## Bordetella pertussis ptlC – Type IV secretion system protein PtlC [Q7VSX9]

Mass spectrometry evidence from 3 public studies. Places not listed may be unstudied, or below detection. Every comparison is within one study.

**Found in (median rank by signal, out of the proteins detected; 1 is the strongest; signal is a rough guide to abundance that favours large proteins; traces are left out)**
* cultured cells; rank 920 of 1400 (1 study)

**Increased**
* Bordetella pertussis Tohama I cultured in Steiner-Scholte medium; hfq deletion vs wild type, both in iron-replete medium: quantified only in hfq mutant iron-replete (n=4)
* Bordetella pertussis Tohama I cultured in Steiner-Scholte medium; hfq deletion vs wild type, both in iron-depleted medium: 6.3× (n=4)
* Bordetella pertussis Tohama I cultured in Steiner-Scholte medium; iron-depleted vs iron-replete medium, hfq mutant: 2.5× (n=4)

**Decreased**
* Bordetella pertussis Tohama I cells grown in Stainer-Scholte medium; 50 mM MgSO4 modulating conditions vs non-modulating conditions, in wild type: 12× (n=5)